# Cupriavidus necator fdoH Formate dehydrogenase beta subunit [Q0K183]

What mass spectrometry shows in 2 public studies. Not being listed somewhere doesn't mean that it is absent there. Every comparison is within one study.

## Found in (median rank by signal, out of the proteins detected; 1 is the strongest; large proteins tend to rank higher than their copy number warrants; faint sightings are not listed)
- cultured cells — rank 640 of 2000 (1 study)

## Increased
- Cupriavidus necator H16 cells from substrate-limited chemostats; dilution rate 0.25 per h vs 0.05 per h, both fructose-limited: 7-fold (n=4)

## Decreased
- Cupriavidus necator H16 strain 2071 autotrophic cultures; 5% CO2 vs 0.05% CO2: 2.9-fold (n=3)